## FMOD Fibromodulin in Equus caballus [A0A9L0QXV6]

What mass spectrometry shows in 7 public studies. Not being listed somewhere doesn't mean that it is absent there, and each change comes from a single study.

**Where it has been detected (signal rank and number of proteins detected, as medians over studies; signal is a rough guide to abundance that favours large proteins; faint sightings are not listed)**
  common digital extensor tendon | #2 of 3800 (1 study)
  articular cartilage | #3 of 3000 (1 study)
  deep digital flexor tendon | #4 of 3900 (1 study)
  superficial digital flexor tendon | #7 of 4600 (1 study)
  synovial fluid | #92 of 420 (2 studies, 77 to 110)
  endometrium | #440 of 2000 (1 study)
  left atrium | #1000 of 2500 (1 study)

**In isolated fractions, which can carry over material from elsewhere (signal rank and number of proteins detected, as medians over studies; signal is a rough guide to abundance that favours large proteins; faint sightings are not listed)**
  superficial digital flexor tendon, fascicles | #19 of 230 (1 study)
  synovial fluid, depleted of abundant proteins | #76 of 280 (1 study)

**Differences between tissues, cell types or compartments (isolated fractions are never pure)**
  Equus caballus; deep digital flexor tendon vs common digital extensor tendon: 2.5× lower (n=19)
  Equus caballus; superficial digital flexor tendon vs common digital extensor tendon: 3.4× lower (n=19)